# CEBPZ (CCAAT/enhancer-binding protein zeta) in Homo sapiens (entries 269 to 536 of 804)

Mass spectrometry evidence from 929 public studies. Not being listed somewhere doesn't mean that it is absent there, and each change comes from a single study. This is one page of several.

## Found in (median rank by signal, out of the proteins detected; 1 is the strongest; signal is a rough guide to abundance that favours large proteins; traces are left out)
* H441 cells [no. 2100 of 7600 (3 studies, 990 to 2400)]
* THP-1 cells [no. 1700 of 5100 (15 studies, middle half 1400 to 1900)]
* HUVEC-CS cells [no. 1900 of 5900 (1 study)]
* HPAF-II cells [no. 1700 of 4900 (1 study)]
* CuFi-5 cells [no. 1500 of 3700 (1 study)]
* THP-1 cells (Homo sapiens with Semliki Forest virus) [no. 1700 of 4900 (1 study)]
* LNCaP AI cells [no. 2000 of 6700 (1 study)]
* Hs 578T cells [no. 1800 of 5600 (2 studies, 1100 to 2600)]
* C1R cells [no. 1200 of 2200 (1 study)]
* NB1 cells [no. 2200 of 8300 (2 studies, 1700 to 2800)]
* A431/CCKBR cells [no. 1500 of 3500 (1 study)]
* bone marrow plasma cells [no. 1900 of 5900 (1 study)]
* A549 cells (Homo sapiens with Severe acute respiratory syndrome coronavirus 2) [no. 1600 of 4100 (4 studies, 1200 to 2200)]
* NCI-H1975 cells [no. 1800 of 5500 (2 studies)]
* T47D cells [no. 1900 of 5700 (4 studies, 830 to 3200)]
* mesangial cells [no. 2000 of 6800 (1 study)]
* pericytes [no. 2000 of 6500 (1 study)]
* JSQ-3 cells [no. 1400 of 3300 (1 study)]
* MDA-MB-231 cells [no. 1700 of 4800 (26 studies, middle half 1400 to 2400)]
* MV4-11 cells [no. 2000 of 6300 (6 studies, 1400 to 3300)]
* VCaP cells [no. 2000 of 6300 (2 studies, 1000 to 2900)]
* PC-3 cells [no. 1900 of 6000 (8 studies, middle half 1700 to 2300)]
* lymphoma cell lines [no. 2400 of 9100 (1 study)]
* MD55A3 cells [no. 2200 of 7700 (1 study)]
* HEK293T cells (Homo sapiens with Severe acute respiratory syndrome coronavirus 2) [no. 1800 of 5200 (1 study)]
* KM12L4a cells [no. 1900 of 5600 (1 study)]
* RPE1 cells [no. 1800 of 5100 (2 studies, 1300 to 2400)]
* 22Rv1 cells [no. 1800 of 5200 (7 studies, 730 to 2600)]
* PNT1A cells [no. 1900 of 5300 (1 study)]
* CaOV3 cells [no. 1800 of 5000 (1 study)]
* enteroids [no. 2100 of 6300 (1 study)]
* iPSC-derived cardiomyocyte differentiation culture [no. 1700 of 4400 (1 study)]
* SK-N-SH cells [no. 1500 of 3300 (1 study)]
* OCI-AML2 cells [no. 1900 of 5200 (2 studies, 1800 to 1900)]
* MNT-1 cells [no. 2000 of 5800 (2 studies, 1900 to 2000)]
* Panc 10.05 cells [no. 1900 of 5500 (1 study)]
* SK-N-SH cells (Homo sapiens with Severe acute respiratory syndrome coronavirus 2) [no. 1800 of 4600 (1 study)]
* DAOY cells [no. 2000 of 5900 (2 studies, 1300 to 2700)]
* patient-derived tumoroids [no. 2100 of 6600 (1 study)]
* hTERT RPE-1 cells [no. 2200 of 7100 (3 studies, 1500 to 3700)]
* BT-474 cells [no. 2300 of 7700 (2 studies, 1300 to 3400)]
* pericytes (Homo sapiens with Severe acute respiratory syndrome coronavirus 2) [no. 2100 of 6500 (1 study)]
* pericytes (Homo sapiens with Human immunodeficiency virus 1 with Severe acute respiratory syndrome coronavirus 2) [no. 2100 of 6500 (1 study)]
* MCF-7 cells [no. 2000 of 5900 (23 studies, middle half 1200 to 2400)]
* LNCaP cells [no. 2100 of 6000 (7 studies, 900 to 3400)]
* neural stem cells [no. 2500 of 8400 (2 studies, 1700 to 3200)]
* heart left ventricle [no. 1400 of 2500 (1 study)]
* exocrine pancreas parenchyma [no. 2100 of 5900 (1 study)]
* MFM223 and MDA-MB-231 cells [no. 2300 of 6900 (1 study)]
* valve interstitial cells [no. 2400 of 7600 (1 study)]
* CD34+ bone marrow cells [no. 1700 of 4100 (1 study)]
* KURAMOCHI cells [no. 1900 of 5100 (1 study)]
* OECM-1 cells [no. 2200 of 6700 (1 study)]
* A549-ACE2 cells (Homo sapiens with Severe acute respiratory syndrome-related coronavirus) [no. 2000 of 5700 (1 study)]
* HFFF2 cells [no. 2200 of 6700 (1 study)]
* AMO-1 cells [no. 1700 of 3900 (2 studies, 1100 to 2300)]
* OKF6/TERT1 cells [no. 1800 of 4100 (1 study)]
* LPS141 cells [no. 2200 of 6600 (1 study)]
* HCT-15 cells [no. 2000 of 5400 (1 study)]
* limbal epithelial stem cells [no. 1800 of 4100 (1 study)]
* CD8+ CAR-T cells [no. 2200 of 6400 (1 study)]
* WPMY-1 cells [no. 1500 of 3100 (1 study)]
* ARPE-19 cells [no. 2200 of 6600 (2 studies, 1200 to 3200)]
* SK-N-BE(2) cells [no. 2200 of 6600 (2 studies, 640 to 3800)]
* AsPC-1 cells [no. 2000 of 5300 (2 studies, 1700 to 2300)]
* peripheral blood leukemia cells [no. 2100 of 5600 (3 studies, 2100 to 2300)]
* BxPC-3 cells [no. 1600 of 3400 (2 studies)]
* bronchial epithelial cells [no. 1900 of 4600 (2 studies, 1100 to 2700)]
* SK-OV-3 cells [no. 1800 of 4400 (4 studies, 1700 to 2100)]
* cerebral organoids [no. 2200 of 6100 (6 studies, 820 to 3900)]
* Caki-2 cells [no. 1600 of 3300 (1 study)]
* A1847 cells [no. 1900 of 4400 (1 study)]
* iPSC-derived astrocytes (Homo sapiens with JC polyomavirus) [no. 2500 of 7600 (1 study)]
* MRC-5 cells (Homo sapiens with Simian adenovirus Y25 with Severe acute respiratory syndrome coronavirus 2) [no. 2200 of 5900 (1 study)]
* OMM2.5 cells [no. 1700 of 3400 (1 study)]
* hepatic stellate cells [no. 2300 of 6400 (1 study)]
* brain endothelial cells [no. 2700 of 8500 (1 study)]
* activated CD4+ T cells [no. 1700 of 3400 (1 study)]
* H4 cells [no. 2100 of 5100 (1 study)]
* lung [no. 2700 of 8800 (3 studies, 1300 to 2900)]
* BT12 cells [no. 1400 of 2400 (1 study)]
* CHLA-266 cells [no. 1500 of 2700 (1 study)]
* SK-N-SH cells (Homo sapiens with Japanese encephalitis virus) [no. 1700 of 3200 (1 study)]
* SK-N-SH cells (Homo sapiens with West Nile virus) [no. 1700 of 3200 (1 study)]
* peripheral blood AML blasts [no. 2200 of 5500 (1 study)]
* HFF-1 cells (Homo sapiens with Human betaherpesvirus 5) [no. 2100 of 5100 (1 study)]
* monocyte-derived macrophages [no. 2200 of 5700 (3 studies, 1600 to 3600)]
* HPDE cells [no. 1500 of 2500 (1 study)]
* BJ-5ta cells [no. 2400 of 6400 (1 study)]
* aortic endothelial cells [no. 2800 of 8600 (1 study)]
* bone marrow mesenchymal progenitor cells [no. 1800 of 3500 (1 study)]
* neural progenitor cells [no. 2600 of 7300 (3 studies, 1600 to 3500)]
* ACHN cells [no. 1800 of 3400 (1 study)]
* SiHa cells (Homo sapiens with Human papillomavirus type 16) [no. 1900 of 3900 (1 study)]
* AML cells [no. 2400 of 6000 (3 studies, 2000 to 2500)]
* kidney endothelial cells [no. 2800 of 8500 (1 study)]
* EA.hy926 cells [no. 2700 of 7900 (2 studies, 2300 to 3100)]
* SCaBER cells [no. 2200 of 5400 (1 study)]
* glioma stem cells [no. 2600 of 7000 (3 studies, 1400 to 3200)]
* H1688 cells [no. 1400 of 2200 (1 study)]
* keratinocytes [no. 2100 of 4600 (2 studies, 1300 to 2900)]
* BT40 cells [no. 2100 of 4600 (1 study)]
* H1299 cells [no. 2400 of 5900 (2 studies, 2300 to 2500)]
* DU145 cells [no. 2400 of 6200 (2 studies)]
* 143B cells [no. 2100 of 4500 (1 study)]
* PeTa cells [no. 1900 of 3700 (1 study)]
* lung endothelial cells [no. 2900 of 8500 (1 study)]
* granulosa cells [no. 2200 of 5200 (2 studies, 1900 to 2500)]
* iPSC-derived podocytes [no. 1800 of 3400 (1 study)]
* QBI-293 cells [no. 2700 of 7000 (1 study)]
* U251 cells [no. 2600 of 6600 (2 studies, 2300 to 2900)]
* MKN cells [no. 1500 of 2200 (1 study)]
* endothelial cells [no. 2100 of 4300 (1 study)]
* Caki-1 cells [no. 1900 of 3400 (1 study)]
* P12-ICHIKAWA cells [no. 1800 of 3300 (1 study)]
* pancreatic stellate cells [no. 2100 of 4200 (1 study)]
* CHME3 cells [no. 2000 of 3800 (1 study)]
* MRC-5 cells [no. 2200 of 4700 (2 studies, 2100 to 2400)]
* cancer-associated fibroblasts [no. 2700 of 6700 (2 studies, 1500 to 3800)]
* T cells [no. 2200 of 4600 (4 studies, 1100 to 3300)]
* naive T cells [no. 2400 of 5400 (1 study)]
* peripheral blood leukocytes [no. 2100 of 4100 (1 study)]
* trophoblast stem cells [no. 2400 of 5200 (2 studies, 2100 to 2600)]
* C3A cells [no. 1900 of 3400 (1 study)]
* Panc-1 cells [no. 2700 of 6600 (5 studies, 1300 to 2900)]
* CD8+ T cells [no. 1800 of 2900 (1 study)]
* ACH-3P cells [no. 1700 of 2600 (1 study)]
* IMR-32 cells [no. 1900 of 3200 (1 study)]
* T24 cells [no. 2700 of 6400 (2 studies, 1600 to 3700)]
* low-grade serous ovarian carcinoma cell lines [no. 2500 of 5500 (1 study)]
* BeWo b30 cells [no. 2100 of 4000 (1 study)]
* cholangiocytes [no. 2900 of 7500 (1 study)]
* DKFZ-BT40 cells [no. 2500 of 5600 (1 study)]
* breast cell lines [no. 1600 of 2300 (1 study)]
* iPSC-derived cardioids [no. 2300 of 4600 (1 study)]
* CCRF-CEM cells [no. 2000 of 3600 (1 study)]
* THP-1 macrophages [no. 2500 of 5500 (6 studies, 890 to 3500)]
* fibroblasts (Homo sapiens with Murine respirovirus) [no. 2900 of 7300 (1 study)]
* 92-1 cells [no. 1800 of 2900 (1 study)]
* SK-HEP-1 cells [no. 2000 of 3600 (1 study)]
* SUP-T1 cells [no. 1900 of 3100 (1 study)]
* HSC-6 cells [no. 1900 of 3200 (1 study)]
* induced regulatory T cells [no. 2000 of 3500 (1 study)]
* organotypic epidermis [no. 2800 of 6700 (1 study)]
* testis [no. 2600 of 5700 (1 study)]
* SK-MEL-239 cells [no. 2300 of 4700 (1 study)]
* HEL cells [no. 2500 of 5500 (1 study)]
* colon organoids [no. 2500 of 5400 (2 studies, 2300 to 2700)]
* ovarian tumor [no. 2900 of 7300 (3 studies, 2800 to 3600)]
* NCI-H660 cells [no. 3400 of 9500 (1 study)]
* Capan-2 cells [no. 2400 of 4900 (1 study)]
* iPSC-derived astrocytes [no. 2900 of 6800 (4 studies, 1700 to 3900)]
* PC-3 and PC-3M cells [no. 1800 of 2600 (1 study)]
* SeAx cells [no. 2000 of 3500 (1 study)]
* mobilized peripheral blood CD34+ cells [no. 3200 of 8300 (1 study)]
* H1944 cells [no. 1800 of 2700 (1 study)]
* HUVEC [no. 2800 of 6500 (5 studies, 1600 to 3100)]
* HGEK-16 gingival keratinocytes [no. 1900 of 3100 (1 study)]
* MOLT-16 cells [no. 2000 of 3400 (1 study)]
* HGEK-16 gingival keratinocytes (Homo sapiens with Aggregatibacter actinomycetemcomitans) [no. 2000 of 3300 (1 study)]
* iPSC-derived retinal pigment epithelium [no. 3100 of 7600 (1 study)]
* H1975 cells [no. 1900 of 3000 (1 study)]
* CD4+CCR6+ T cells [no. 2500 of 5000 (1 study)]
* coronary artery smooth muscle cells [no. 2200 of 4000 (1 study)]
* memory T cells [no. 2600 of 5500 (1 study)]
* umbilical vein endothelial cells [no. 2700 of 5600 (4 studies, 1500 to 3300)]
* HGEK-16 gingival keratinocytes (Homo sapiens with Aggregatibacter aphrophilus with Aggregatibacter actinomycetemcomitans) [no. 2100 of 3300 (1 study)]
* RERF-LC-KJ cells [no. 2000 of 3300 (1 study)]
* HFF-1 cells [no. 3000 of 7200 (2 studies, 2300 to 3700)]
* retinal pigment epithelium [no. 3000 of 7100 (1 study)]
* colon cancer cells [no. 2800 of 6100 (1 study)]
* skin tumor [no. 2900 of 6500 (1 study)]
* intestinal epithelial cell monolayers [no. 2700 of 5500 (1 study)]
* liver endothelial cells [no. 3300 of 8400 (1 study)]
* Huh7 xenograft tumor (Homo sapiens with Mus musculus) [no. 2400 of 4400 (1 study)]
* brain microvascular endothelial cells [no. 2500 of 4900 (5 studies, 2400 to 3300)]
* epithelial cells [no. 1900 of 2900 (1 study)]
* SCC-25 cells [no. 2100 of 3300 (1 study)]
* WaGa cells (Homo sapiens with Merkel cell polyomavirus) [no. 2300 of 4200 (1 study)]
* NCI-H838 cells [no. 2000 of 3100 (1 study)]
* skin [no. 2600 of 5200 (1 study)]
* cardiac endothelial cells [no. 3400 of 8400 (1 study)]
* blood outgrowth endothelial cells [no. 3300 of 8300 (1 study)]
* KM12C cells [no. 3000 of 6800 (1 study)]
* peripheral blood mononuclear cells [no. 2900 of 6100 (4 studies, 2300 to 4500)]
* SQ20B cells [no. 2100 of 3200 (1 study)]
* iPSC-derived endothelial cells [no. 3100 of 6700 (1 study)]
* iPSC-derived neurons [no. 3100 of 6800 (6 studies, 1000 to 4400)]
* bronchial epithelial cells (Homo sapiens with Severe acute respiratory syndrome coronavirus 2) [no. 2700 of 5400 (1 study)]
* hepatocytes [no. 2700 of 5200 (2 studies, 2400 to 3000)]
* HEK293A cells [no. 2500 of 4400 (1 study)]
* CD4+ CAR-T cells [no. 2700 of 5100 (1 study)]
* EBC-1 cells [no. 3200 of 7100 (1 study)]
* HGEK-16 gingival keratinocytes (Homo sapiens with Aggregatibacter aphrophilus) [no. 2200 of 3300 (1 study)]
* trophectoderm stem cells [no. 2100 of 3000 (1 study)]
* metastatic pancreatic ductal adenocarcinoma tumor [no. 3200 of 7000 (1 study)]
* dermal lymphatic endothelial cells [no. 2600 of 4600 (1 study)]
* skin fibroblasts [no. 2700 of 4900 (4 studies, 1300 to 5100)]
* MCF7-TR cells [no. 2100 of 3100 (1 study)]
* placenta barrier model [no. 3200 of 7000 (1 study)]
* QH cells [no. 2300 of 3500 (1 study)]
* UPMD2 cells [no. 2200 of 3200 (1 study)]
* bronchial epithelial cells (Homo sapiens with Severe acute respiratory syndrome-related coronavirus) [no. 2800 of 5400 (1 study)]
* endothelial colony forming cells [no. 3500 of 8300 (1 study)]
* leukemic stem/progenitor cells [no. 3400 of 7800 (1 study)]
* UPMM3 cells [no. 2200 of 3200 (1 study)]
* head and neck squamous cell carcinoma tumor [no. 3700 of 9200 (1 study)]
* ECRF24 cells [no. 2300 of 3300 (1 study)]
* intracellular in epithelial cells (Pseudomonas aeruginosa with Homo sapiens) [no. 2600 of 4200 (1 study)]
* breast [no. 3000 of 5900 (1 study)]
* PEER cells [no. 2300 of 3400 (1 study)]
* AC16 cells (Homo sapiens with Severe acute respiratory syndrome coronavirus 2) [no. 2600 of 4400 (1 study)]
* EGI-1 cells [no. 3000 of 5800 (1 study)]
* MKL-1 cells (Homo sapiens with Merkel cell polyomavirus) [no. 2500 of 3900 (1 study)]
* differentiated neural progenitor cells [no. 3100 of 5900 (1 study)]
* KM12SM cells [no. 3300 of 6700 (1 study)]
* VL-17A cells [no. 3100 of 6100 (1 study)]
* aortic smooth muscle cells [no. 2900 of 5300 (1 study)]
* meibomian gland carcinoma cells [no. 2500 of 3800 (1 study)]
* DKFZ-BT66 cells [no. 3100 of 5700 (1 study)]
* astrocytes (Homo sapiens with Human immunodeficiency virus 1 with Severe acute respiratory syndrome coronavirus 2) [no. 3100 of 5600 (1 study)]
* RPTEC/TERT1 cells [no. 2600 of 4000 (1 study)]
* NCI-H292 cells [no. 3200 of 6000 (1 study)]
* astrocytes [no. 3100 of 5600 (1 study)]
* colon [no. 3100 of 5600 (2 studies, 2400 to 3800)]
* luminal progenitor cells [no. 3200 of 5800 (1 study)]
* melanoma [no. 3600 of 7300 (1 study)]
* astrocytes (Homo sapiens with Severe acute respiratory syndrome coronavirus 2) [no. 3200 of 5600 (1 study)]
* medulloblastoma [no. 3700 of 7700 (2 studies, 2900 to 4600)]
* KGN cells [no. 2600 of 3800 (2 studies, 2400 to 2800)]
* prostate cancer organoids [no. 3600 of 7100 (1 study)]
* telencephalic organoids [no. 3300 of 5900 (1 study)]
* pancreatic stroma [no. 3200 of 5300 (1 study)]
* pleura [no. 3200 of 5500 (1 study)]
* midbrain organoids [no. 3500 of 6300 (1 study)]
* liver metastasis [no. 3800 of 7000 (1 study)]
* induced hepatocytes [no. 3400 of 5900 (1 study)]
* liver [no. 3400 of 5800 (4 studies, 1800 to 3900)]
* soleus muscle [no. 3500 of 5800 (1 study)]
* HK-2 cells (Homo sapiens with Severe acute respiratory syndrome coronavirus 2) [no. 3000 of 4300 (1 study)]
* double-positive cells [no. 3500 of 5800 (1 study)]
* colorectal tumor [no. 4100 of 8000 (2 studies, 3100 to 5200)]
* neurons [no. 3500 of 5800 (1 study)]
* LGG275 astrocytoma cells [no. 3400 of 5300 (1 study)]
* dermal fibroblasts [no. 3800 of 6400 (3 studies, 3100 to 4800)]
* pancreatic tumor [no. 4400 of 8200 (2 studies, 4100 to 4600)]
* breast tumor [no. 3600 of 5700 (2 studies, 2600 to 4600)]
* liver spheroids [no. 3700 of 5900 (1 study)]
* cortical organoids [no. 3400 of 4900 (1 study)]
* microglia [no. 4200 of 7200 (1 study)]
* skin organoid epidermis [no. 4200 of 7100 (1 study)]
* lung tumor [no. 4100 of 6800 (2 studies, 3800 to 4400)]
* jejunal enteroids [no. 4200 of 6700 (1 study)]
* choroid plexus organoids [no. 4100 of 6300 (1 study)]
* medulloblastoma tumor [no. 4700 of 8300 (1 study)]
* iPSC-derived dopaminergic neurons [no. 4800 of 8800 (1 study)]
* iPSC-derived microglia [no. 4200 of 6500 (1 study)]
* IMR-90 cells [no. 4500 of 7500 (1 study)]
* transplanted colon organoids [no. 4400 of 6700 (1 study)]
* iPSC-derived macrophages [no. 5100 of 9100 (1 study)]
* pancreas [no. 4300 of 6200 (1 study)]
* tumor [no. 4300 of 6200 (1 study)]
* pancreatic neuroendocrine neoplasm [no. 4800 of 7000 (1 study)]
* mammary xenograft tumor (Homo sapiens with Mus musculus) [no. 5300 of 8100 (1 study)]

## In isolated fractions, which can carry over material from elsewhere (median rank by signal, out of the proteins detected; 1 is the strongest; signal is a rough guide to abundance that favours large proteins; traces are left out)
* HCT116 cells, nucleoli [no. 41 of 970 (1 study)]
* RPE1 cells, chromatin [no. 190 of 4600 (1 study)]
* Huh7 cells, nucleus [no. 210 of 4200 (1 study)]
* HEK293 cells, chromatin [no. 230 of 4500 (1 study)]